# Proteome of Lactobacillus hordei grown alone in water kefir medium (1 to 216 of 1084)

Lactobacillus hordei (now Liquorilactobacillus hordei) is a lactic acid bacterium that, with L. nagelii and the yeast Saccharomyces cerevisiae, is a dominant and stable member of water kefir, a lightly alcoholic fermented sucrose drink. Here the bacterium was grown by itself, without yeast, for 10 hours at 30 °C under anaerobic conditions in a water kefir medium. Whole cells were collected, precipitated with trichloroacetic acid, broken with glass beads and digested for label-free proteomics. The culture was the yeast-free reference for a co-culture with S. cerevisiae.

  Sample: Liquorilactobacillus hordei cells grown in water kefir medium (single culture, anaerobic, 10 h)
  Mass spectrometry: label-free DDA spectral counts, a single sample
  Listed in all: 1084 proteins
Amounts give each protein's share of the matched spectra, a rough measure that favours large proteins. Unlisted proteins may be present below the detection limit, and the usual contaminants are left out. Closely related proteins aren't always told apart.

| Rank | Gene | Protein id | Protein | Share (%) |
| --- | --- | --- | --- | --- |
| 1 | BSQ49_03160 | A0A3Q8CSH0 | Glyceraldehyde-3-phosphate dehydrogenase | 1.6 |
| 2 | eno | A0A3S6QN75 | Enolase | 1.2 |
| 3 | groEL | A0A3Q8CLF6 | Chaperonin GroEL | 1 |
| 4 | tuf | A0A3S6QPR2 | Elongation factor Tu | 0.94 |
| 5 | BSQ49_06445 | A0A3Q8CXL4 | Pyruvate kinase | 0.92 |
| 6 | BSQ49_08535 | A0A3Q8CKL4 | Fructose-1,6-bisphosphate aldolase, class II | 0.88 |
| 7 | pgk | A0A3Q8C902 | Phosphoglycerate kinase | 0.8 |
| 8 | rpoC | A0A3Q8CS41 | DNA-directed RNA polymerase subunit beta' | 0.73 |
| 9 | dnaK | A0A3Q8CM07 | Chaperone protein DnaK | 0.65 |
| 10 | rpoB | A0A3Q8CXX9 | DNA-directed RNA polymerase subunit beta | 0.65 |
| 11 | guaB | A0A3Q8CZ81 | Inosine-5'-monophosphate dehydrogenase | 0.63 |
| 12 | tpiA | A0A3S6QSM0 | Triosephosphate isomerase | 0.62 |
| 13 | fusA | A0A3Q8C8L0 | Elongation factor G | 0.6 |
| 14 | BSQ49_06375 | A0A3S6QPJ1 | 30S ribosomal protein S1 | 0.58 |
| 15 | BSQ49_05445 | A0A3Q8CC37 | Probable phosphoketolase | 0.52 |
| 16 | rplE | A0A3S6QMI5 | Large ribosomal subunit protein uL5 | 0.5 |
| 17 | tig | A0A3S6QQN0 | Trigger factor | 0.48 |
| 18 | guaA | A0A3S6QRI0 | GMP synthase [glutamine-hydrolyzing] | 0.46 |
| 19 | atpD | A0A3S6QPJ3 | ATP synthase subunit beta | 0.46 |
| 20 | tsf | A0A3Q8CM13 | Elongation factor Ts | 0.45 |
| 21 | BSQ49_07685 | A0A3Q8CEV0 | Glutamine synthetase | 0.45 |
| 22 | ldh | A0A3Q8CCF5 | L-lactate dehydrogenase | 0.45 |
| 23 | BSQ49_01360 | A0A3S6QM11 | Cold-shock protein | 0.42 |
| 24 | BSQ49_11725 | A0A3Q8CTP1 | Peptidase M13 | 0.42 |
| 25 | metG | A0A3Q8C8S7 | Methionine--tRNA ligase | 0.42 |
| 26 | ftsH | A0A3S6QMJ7 | ATP-dependent zinc metalloprotease FtsH | 0.42 |
| 27 | BSQ49_07335 | A0A3Q8CDK1 | Pyruvate carboxylase | 0.4 |
| 28 | rpsB | A0A3Q8CAP0 | Small ribosomal subunit protein uS2 | 0.39 |
| 29 | BSQ49_00620 | A0A3S6QR89 | Aminopeptidase | 0.39 |
| 30 | rplL | A0A3Q8CBH1 | Large ribosomal subunit protein bL12 | 0.39 |
| 31 | rpsE | A0A3Q8CWZ7 | Small ribosomal subunit protein uS5 | 0.38 |
| 32 | pgi | A0A3S6QQ96 | Glucose-6-phosphate isomerase | 0.38 |
| 33 | gatB | A0A3Q8CX12 | Aspartyl/glutamyl-tRNA(Asn/Gln) amidotransferase subunit B | 0.38 |
| 34 | BSQ49_02740 | A0A3S6QNL7 | Aminopeptidase | 0.37 |
| 35 | BSQ49_03095 | A0A3Q8C8Z5 | Phosphoglucomutase | 0.36 |
| 36 | BSQ49_11380 | A0A3Q8CY96 | BMP family ABC transporter substrate-binding protein | 0.36 |
| 37 | BSQ49_08745 | A0A3Q8CYZ1 | Phosphoenolpyruvate-protein phosphotransferase | 0.35 |
| 38 | gatA | A0A3Q8C8M1 | Glutamyl-tRNA(Gln) amidotransferase subunit A | 0.33 |
| 39 | bipA | A0A3Q8CM46 | Large ribosomal subunit assembly factor BipA | 0.32 |
| 40 | atpA | A0A3S6QPP2 | ATP synthase subunit alpha | 0.32 |
| 41 | thrS | A0A3Q8C9X4 | Threonine--tRNA ligase | 0.31 |
| 42 | gpmA | A0A3S6QQX4 | 2,3-bisphosphoglycerate-dependent phosphoglycerate mutase | 0.31 |
| 43 | BSQ49_06365 | A0A3Q8CC97 | DNA-binding protein HU | 0.31 |
| 44 | BSQ49_07235 | A0A3Q8CDJ1 | 6-phosphogluconate dehydrogenase, decarboxylating | 0.3 |
| 45 | ileS | A0A3Q8CCH4 | Isoleucine--tRNA ligase | 0.3 |
| 46 | clpB | A0A3Q8CCA7 | Chaperone protein ClpB | 0.3 |
| 47 | BSQ49_09755 | A0A3Q8CAE4 | Succinate-semialdehyde dehydrogenase | 0.29 |
| 48 | BSQ49_02845 | A0A3Q8CZF3 | Ribonucleoside-diphosphate reductase | 0.29 |
| 49 | mreB | A0A3S6QNM2 | Cell shape-determining protein MreB | 0.29 |
| 50 | valS | A0A3Q8CCW3 | Valine--tRNA ligase | 0.28 |
| 51 | clpX | A0A3Q8CM39 | ATP-dependent Clp protease ATP-binding subunit ClpX | 0.28 |
| 52 | rpsM | A0A3Q8C8L9 | Small ribosomal subunit protein uS13 | 0.26 |
| 53 | BSQ49_11165 | A0A3Q8CAH5 | PTS system mannose-specific EIIAB component | 0.26 |
| 54 | BSQ49_03275 | A0A3Q8C8Z4 | Oligopeptidase F | 0.26 |
| 55 | BSQ49_01060 | A0A3S6QM83 | Peptide ABC transporter substrate-binding protein | 0.26 |
| 56 | BSQ49_08040 | A0A3Q8CKJ9 | Dipeptidase PepV | 0.26 |
| 57 | BSQ49_01410 | A0A3Q8CL59 | Acetolactate synthase large subunit | 0.25 |
| 58 | BSQ49_05390 | A0A3S6QP48 | Peptide-binding protein | 0.25 |
| 59 | zwf | A0A3S6QX85 | Glucose-6-phosphate 1-dehydrogenase | 0.25 |
| 60 | BSQ49_11535 | A0A3S6QRM1 | dextransucrase | 0.25 |
| 61 | rplA | A0A3S6QSG1 | Large ribosomal subunit protein uL1 | 0.25 |
| 62 | BSQ49_01095 | A0A3S6QM28 | ATP-dependent DNA helicase | 0.25 |
| 63 | leuS | A0A3Q8C9T9 | Leucine--tRNA ligase | 0.25 |
| 64 | ftsZ | A0A3Q8C9U5 | Cell division protein FtsZ | 0.25 |
| 65 | infB | A0A3S6QUA8 | Translation initiation factor IF-2 | 0.25 |
| 66 | BSQ49_11125 | A0A3S6QRJ6 | Peptidoglycan endopeptidase | 0.25 |
| 67 | glmS | A0A3S6QRI9 | Glutamine--fructose-6-phosphate aminotransferase [isomerizing] | 0.24 |
| 68 | alaS | A0A3Q8CX99 | Alanine--tRNA ligase | 0.24 |
| 69 | BSQ49_00330 | A0A3Q8CXR2 | PTS fructose transporter subunit IIC | 0.24 |
| 70 | cshA | A0A3S6QMX9 | DEAD-box ATP-dependent RNA helicase CshA | 0.23 |
| 71 | secA | A0A3Q8C8Y9 | Protein translocase subunit SecA | 0.23 |
| 72 | grpE | A0A3Q8CCC1 | Protein GrpE | 0.23 |
| 73 | glyA | A0A3Q8CTA1 | Serine hydroxymethyltransferase | 0.23 |
| 74 | BSQ49_00535 | A0A3Q8CAT6 | Nitroreductase | 0.23 |
| 75 | prs | A0A3Q8CSB6 | Ribose-phosphate pyrophosphokinase | 0.23 |
| 76 | rplB | A0A3S6QN24 | Large ribosomal subunit protein uL2 | 0.23 |
| 77 | BSQ49_00855 | A0A3S6QRM8 | ABC transporter ATP-binding protein | 0.23 |
| 78 | BSQ49_00475 | A0A3S6QRG7 | Succinate-semialdehyde dehydrogenase | 0.23 |
| 79 | BSQ49_00895 | A0A3Q8CAW1 | Pyruvate oxidase | 0.23 |
| 80 | aspS | A0A3S6QUK1 | Aspartate--tRNA ligase | 0.22 |
| 81 | BSQ49_00325 | A0A3Q8CAS1 | Tagatose-6-phosphate kinase | 0.22 |
| 82 | pepT | A0A3Q8CYM1 | Peptidase T | 0.22 |
| 83 | dapH | A0A3Q8CT70 | 2,3,4,5-tetrahydropyridine-2,6-dicarboxylate N-acetyltransferase | 0.22 |
| 84 | glyS | A0A3S6QPF7 | Glycine--tRNA ligase beta subunit | 0.22 |
| 85 | asd | A0A3S6QPN3 | Aspartate-semialdehyde dehydrogenase | 0.22 |
| 86 | fhs | A0A3S6QUU8 | Formate--tetrahydrofolate ligase | 0.22 |
| 87 | gltX | A0A3S6QSF0 | Glutamate--tRNA ligase | 0.22 |
| 88 | BSQ49_00865 | A0A3Q8CJH6 | Oxidoreductase | 0.22 |
| 89 | BSQ49_03460 | A0A3S6QMZ9 | Adenylosuccinate lyase | 0.22 |
| 90 | BSQ49_07610 | A0A3S6QSD2 | DhaL domain-containing protein | 0.22 |
| 91 | BSQ49_11115 | A0A3Q8CDC4 | D-3-phosphoglycerate dehydrogenase | 0.22 |
| 92 | BSQ49_07525 | A0A3S6QPS7 | Aspartokinase | 0.21 |
| 93 | rpoZ | A0A3Q8CM67 | DNA-directed RNA polymerase subunit omega | 0.21 |
| 94 | argS | A0A3S6QN44 | Arginine--tRNA ligase | 0.21 |
| 95 | BSQ49_01855 | A0A3S6QM88 | MarR family transcriptional regulator | 0.21 |
| 96 | BSQ49_08320 | A0A3Q8CM99 | Catabolite control protein A | 0.21 |
| 97 | rplK | A0A3S6QMM6 | Large ribosomal subunit protein uL11 | 0.21 |
| 98 | BSQ49_12635 | A0A3S6QXX4 | Gram-positive cocci surface proteins LPxTG domain-containing protein | 0.2 |
| 99 | asnS | A0A3Q8CXE5 | Asparagine--tRNA ligase | 0.2 |
| 100 | BSQ49_08970 | A0A3S6QQI6 | Pyruvate oxidase | 0.2 |
| 101 | BSQ49_11245 | A0A3Q8CZB4 | FAD-dependent oxidoreductase | 0.2 |
| 102 | rpmC | A0A3Q8C8K8 | Large ribosomal subunit protein uL29 | 0.2 |
| 103 | serS | A0A3Q8CB08 | Serine--tRNA ligase | 0.2 |
| 104 | BSQ49_00315 | A0A3Q8CKZ9 | UPF0210 protein BSQ49_00315 | 0.2 |
| 105 | BSQ49_01075 | A0A3S6QMV0 | Peptide ABC transporter ATP-binding protein | 0.2 |
| 106 | BSQ49_09185 | A0A3S6QVU3 | FAD-dependent oxidoreductase | 0.2 |
| 107 | ppaC | A0A3Q8CYC6 | Probable manganese-dependent inorganic pyrophosphatase | 0.2 |
| 108 | BSQ49_07445 | A0A3Q8CYT3 | Cell division protein DivIVA | 0.2 |
| 109 | BSQ49_08840 | A0A3Q8CXX7 | UTP--glucose-1-phosphate uridylyltransferase | 0.2 |
| 110 | gyrA | A0A3S6QLM6 | DNA gyrase subunit A | 0.2 |
| 111 | rpoA | A0A3S6QM59 | DNA-directed RNA polymerase subunit alpha | 0.2 |
| 112 | BSQ49_04260 | A0A3S6QNF0 | Aminotransferase | 0.19 |
| 113 | murC | A0A3S6QPZ9 | UDP-N-acetylmuramate--L-alanine ligase | 0.19 |
| 114 | BSQ49_01250 | A0A3S6QLZ5 | Glutathione peroxidase | 0.19 |
| 115 | BSQ49_04600 | A0A3S6QNS9 | Universal stress protein | 0.19 |
| 116 | BSQ49_04805 | A0A3Q8C990 | Aminotransferase | 0.19 |
| 117 | BSQ49_11720 | A0A3S6QRQ7 | 2,5-diketo-D-gluconic acid reductase | 0.18 |
| 118 | BSQ49_02515 | A0A3Q8CSC3 | LemA family protein | 0.18 |
| 119 | BSQ49_03685 | A0A3S6QN38 | Lipoprotein | 0.18 |
| 120 | rpsF | A0A3Q8C882 | Small ribosomal subunit protein bS6 | 0.18 |
| 121 | uvrA | A0A3Q8C8Y0 | UvrABC system protein A | 0.18 |
| 122 | pheT | A0A3Q8C9C8 | Phenylalanine--tRNA ligase beta subunit | 0.18 |
| 123 | purH | A0A3Q8CX91 | Bifunctional purine biosynthesis protein PurH | 0.18 |
| 124 | BSQ49_11185 | A0A3S6QRJ1 | Heat-shock protein Hsp20 | 0.18 |
| 125 | ddl | A0A3Q8C9A4 | D-alanine--D-alanine ligase | 0.18 |
| 126 | serC | A0A3Q8CZB0 | Phosphoserine aminotransferase | 0.18 |
| 127 | recA | A0A3Q8C900 | Protein RecA | 0.18 |
| 128 | pfkA | A0A3S6QPA1 | ATP-dependent 6-phosphofructokinase | 0.18 |
| 129 | cpfC | A0A3Q8CEC4 | Coproporphyrin III ferrochelatase | 0.18 |
| 130 | BSQ49_03630 | A0A3Q8CYB0 | Biotin carboxylase | 0.17 |
| 131 | rpsI | A0A3Q8CX02 | Small ribosomal subunit protein uS9 | 0.17 |
| 132 | BSQ49_06965 | A0A3Q8C9R6 | Fe-S cluster assembly protein SufB | 0.17 |
| 133 | gyrB | A0A3S6QLJ1 | DNA gyrase subunit B | 0.17 |
| 134 | BSQ49_08720 | A0A3S6QQC5 | Glycerol phosphate lipoteichoic acid synthase | 0.17 |
| 135 | proA | A0A3S6QM17 | Gamma-glutamyl phosphate reductase | 0.17 |
| 136 | BSQ49_00090 | A0A3S6QLN6 | 2,5-diketo-D-gluconic acid reductase | 0.17 |
| 137 | tyrS | A0A3S6QMR2 | Tyrosine--tRNA ligase | 0.17 |
| 138 | hpf | A0A3Q8C8Y2 | Ribosome hibernation promoting factor | 0.17 |
| 139 | BSQ49_00340 | A0A3S6QLX5 | Threonine synthase | 0.17 |
| 140 | purA | A0A3Q8CWR7 | Adenylosuccinate synthetase | 0.17 |
| 141 | BSQ49_06755 | A0A3S6QQF8 | Lactate dehydrogenase | 0.17 |
| 142 | BSQ49_03645 | A0A3Q8C954 | Enoyl-[acyl-carrier-protein] reductase | 0.16 |
| 143 | BSQ49_00595 | A0A3Q8C8E5 | Aldo/keto reductase | 0.16 |
| 144 | BSQ49_05420 | A0A3Q8CXH2 | Dipeptidase | 0.16 |
| 145 | lysS | A0A3Q8CDI8 | Lysine--tRNA ligase | 0.16 |
| 146 | BSQ49_00910 | A0A3S6QM91 | Oligopeptidase F | 0.16 |
| 147 | glmM | A0A3Q8CT85 | Phosphoglucosamine mutase | 0.16 |
| 148 | prfC | A0A3S6QVM1 | Peptide chain release factor 3 | 0.16 |
| 149 | BSQ49_00575 | A0A3Q8C8C3 | Peptidoglycan hydrolase | 0.16 |
| 150 | hisD | A0A3Q8CKL1 | Histidinol dehydrogenase | 0.15 |
| 151 | BSQ49_01930 | A0A3Q8CC92 | 23S rRNA (Uracil-5-)-methyltransferase RumA | 0.15 |
| 152 | proS | A0A3Q8C9P8 | Proline--tRNA ligase | 0.15 |
| 153 | rplC | A0A3Q8CWZ4 | Large ribosomal subunit protein uL3 | 0.15 |
| 154 | BSQ50_11600 | A0A3Q8CHY2 | Amino acid ABC transporter substrate-binding protein | 0.15 |
| 155 | BSQ49_02390 | A0A3Q8CBB8 | Lactate dehydrogenase | 0.15 |
| 156 | BSQ49_12370 | A0A3Q8CB36 | Fructosamine deglycase | 0.15 |
| 157 | thyA | A0A3Q8C9I6 | Thymidylate synthase | 0.15 |
| 158 | BSQ49_05980 | A0A3S6QP33 | DUF917 domain-containing protein | 0.15 |
| 159 | nusA | A0A3Q8CSX9 | Transcription termination/antitermination protein NusA | 0.15 |
| 160 | BSQ49_11180 | A0A3S6QWT5 | Peptide ABC transporter substrate-binding protein | 0.15 |
| 161 | hisS | A0A3Q8CSX6 | Histidine--tRNA ligase | 0.15 |
| 162 | ffh | A0A3Q8CKH7 | Signal recognition particle protein | 0.15 |
| 163 | polA | A0A3Q8C9T4 | DNA polymerase I | 0.15 |
| 164 | BSQ49_09970 | A0A3Q8CA45 | UDP-glucose 4-epimerase | 0.15 |
| 165 | BSQ49_08580 | A0A3Q8CYY4 | Phosphate-binding protein | 0.15 |
| 166 | BSQ49_12470 | A0A3S6QSG2 | PTS sorbose transporter subunit IIB | 0.15 |
| 167 | BSQ49_09535 | A0A3Q8CY04 | Aldehyde-alcohol dehydrogenase | 0.15 |
| 168 | BSQ49_11015 | A0A3S6QS35 | Flagellar M-ring protein | 0.15 |
| 169 | ppk | A0A3S6QNH4 | Polyphosphate kinase | 0.15 |
| 170 | rpsH | A0A3S6QMB5 | Small ribosomal subunit protein uS8 | 0.15 |
| 171 | BSQ49_00210 | A0A3Q8CBT7 | Deoxynucleoside kinase | 0.15 |
| 172 | BSQ49_00270 | A0A3S6QLL6 | Alpha-ketoacid dehydrogenase subunit beta | 0.15 |
| 173 | BSQ49_00005 | A0A3S6QR74 | Beta sliding clamp | 0.15 |
| 174 | pepX | A0A3Q8CS18 | Xaa-Pro dipeptidyl-peptidase | 0.15 |
| 175 | rplD | A0A3Q8CC56 | Large ribosomal subunit protein uL4 | 0.14 |
| 176 | BSQ49_06310 | A0A3Q8C9M8 | Peptidase S41 | 0.14 |
| 177 | BSQ49_06985 | A0A3Q8CXP5 | Fe-S cluster assembly ATPase SufC | 0.14 |
| 178 | dltA | A0A3S6QSW9 | D-alanine--D-alanyl carrier protein ligase | 0.14 |
| 179 | gatC | A0A3S6QMF6 | Aspartyl/glutamyl-tRNA(Asn/Gln) amidotransferase subunit C | 0.14 |
| 180 | BSQ49_08760 | A0A3S6QQH0 | ATP-dependent Clp protease ATP-binding subunit | 0.14 |
| 181 | BSQ49_08555 | A0A3Q8CMB7 | Phosphate-specific transport system accessory protein PhoU | 0.14 |
| 182 | BSQ49_01200 | A0A3Q8CL48 | Urocanate reductase | 0.14 |
| 183 | BSQ49_10235 | A0A3Q8CZ66 | serine-type D-Ala-D-Ala carboxypeptidase | 0.14 |
| 184 | BSQ49_00345 | A0A3Q8CRX6 | Homoserine dehydrogenase | 0.14 |
| 185 | atpF | A0A3Q8C9U4 | ATP synthase subunit b | 0.14 |
| 186 | rpsC | A0A3Q8CXY8 | Small ribosomal subunit protein uS3 | 0.14 |
| 187 | BSQ49_08325 | A0A3Q8CCN5 | Peptidase M24 family protein | 0.14 |
| 188 | adk | A0A3Q8CTP6 | Adenylate kinase | 0.14 |
| 189 | nadE | A0A3Q8CX52 | NH(3)-dependent NAD(+) synthetase | 0.14 |
| 190 | BSQ49_08330 | A0A3S6QQA0 | YtxH domain-containing protein | 0.14 |
| 191 | metE | A0A3S6QP31 | 5-methyltetrahydropteroyltriglutamate--homocysteine methyltransferase | 0.14 |
| 192 | pyrH | A0A3Q8CDF1 | Uridylate kinase | 0.14 |
| 193 | carB | A0A3S6QSZ7 | Carbamoyl phosphate synthase large chain | 0.14 |
| 194 | BSQ49_01895 | A0A3Q8CAJ6 | ATP-dependent DNA helicase | 0.14 |
| 195 | BSQ49_05845 | A0A3S6QPB0 | UvrABC system protein A | 0.14 |
| 196 | rpsJ | A0A3Q8C8I5 | Small ribosomal subunit protein uS10 | 0.13 |
| 197 | rplJ | A0A3Q8CLE1 | Large ribosomal subunit protein uL10 | 0.13 |
| 198 | prsA | A0A3S6QQ58 | Foldase protein PrsA | 0.13 |
| 199 | rpsD | A0A3S6QNI3 | Small ribosomal subunit protein uS4 | 0.13 |
| 200 | BSQ49_04755 | A0A3Q8CLR4 | S9 family serine peptidase | 0.13 |
| 201 | BSQ49_01000 | A0A3Q8CXV6 | Proline iminopeptidase | 0.13 |
| 202 | BSQ50_11765 | A0A3S6QYZ9 | Glutathione S-transferase | 0.13 |
| 203 | nfo | A0A3Q8CM03 | Probable endonuclease 4 | 0.13 |
| 204 | BSQ49_11500 | A0A3Q8CEN8 | Hydroxyacid dehydrogenase | 0.13 |
| 205 | dld | A0A3Q8CZ26 | Quinone-dependent D-lactate dehydrogenase | 0.13 |
| 206 | sigA | A0A3S6QT04 | RNA polymerase sigma factor SigA | 0.13 |
| 207 | BSQ49_09050 | A0A3Q8CA90 | Guanine deaminase | 0.13 |
| 208 | BSQ49_03225 | A0A3Q8CCL4 | Phosphate acetyltransferase | 0.13 |
| 209 | BSQ49_10325 | A0A3S6QR11 | Universal stress protein UspA | 0.13 |
| 210 | rplI | A0A3Q8C879 | Large ribosomal subunit protein bL9 | 0.12 |
| 211 | rpsG | A0A3Q8C8J9 | Small ribosomal subunit protein uS7 | 0.12 |
| 212 | BSQ49_11385 | A0A3S6QRP2 | ABC transporter substrate-binding protein | 0.12 |
| 213 | BSQ49_08400 | A0A3Q8CMA5 | Oxidoreductase | 0.12 |
| 214 | BSQ49_10245 | A0A3S6QR55 | DNA-binding response regulator | 0.12 |
| 215 | BSQ49_03620 | A0A3Q8CBQ7 | Biotin carboxyl carrier protein of acetyl-CoA carboxylase | 0.12 |
| 216 | BSQ49_00485 | A0A3Q8CJF4 | Alpha-glycerophosphate oxidase | 0.12 |

Glycolysis dominates the top of the list, with glyceraldehyde-3-phosphate dehydrogenase, enolase, pyruvate kinase, fructose-bisphosphate aldolase, phosphoglycerate kinase and triosephosphate isomerase all near the head. A probable phosphoketolase and 6-phosphogluconate dehydrogenase are also well represented, pointing to an active pentose phosphate and phosphoketolase route alongside glycolysis. Glutamine synthetase and several peptidases, including two aminopeptidases, rank high, in keeping with growth in a medium that is poor in amino acids.